**CD160 antigen (Cd160), Mus musculus**

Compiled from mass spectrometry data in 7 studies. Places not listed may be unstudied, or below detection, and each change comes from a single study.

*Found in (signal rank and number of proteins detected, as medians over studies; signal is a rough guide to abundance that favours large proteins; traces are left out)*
- T-cell blasts  no. 2700 of 4100 (1 study)
- heart  no. 3700 of 6000 (1 study)

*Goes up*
- primary CD4+ T cells from mice transduced with an empty vector | CD3/CD28 activation for 24 h vs non-stimulated, empty vector | 2.8x (n=4)
- primary CD4+ T cells from mice transduced with an empty vector | CD3/CD28 activation for 48 h vs non-stimulated, empty vector | 1.8x (n=4)
- mouse CD8 T cells activated and expanded in culture for 8 days | Dot1l knockout vs wild type | 2.2x (n=4)
- mouse CD8 T cells activated and expanded in culture for 8 days | SGC-0946 vs DMSO | 3.6x (n=4)
- CD8+ T cells from wild-type mice | CD3/CD28 stimulation for 48 h vs not stimulated, Foxk1 knockout | quantified only in KO 48 h (n=4)
- mouse cytotoxic T lymphocytes (CD8+ effector T cells) expanded in culture | anti-CD3 restimulation (4.5 h) vs IL-2 maintained unstimulated, both untreated | 2x (n=4)
- murine T cells | hypoxia vs normoxia, wild type | 3.5x (n=4)

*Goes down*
- in vitro activated cytotoxic T lymphocytes from mouse, maintained in IL-2 | Usp30 knockout vs wild type, IL-2 maintained | 5.8x (n=4)
- mouse cytotoxic T lymphocytes (CD8+ effector T cells) expanded in culture | doxycycline (4.5 h) vs untreated, both restimulated with anti-CD3 | 2.1x (n=4)

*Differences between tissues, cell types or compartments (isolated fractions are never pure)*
- Mus musculus T-cell blasts | exosomes vs parental cell lysate | 7.4x higher (n=3)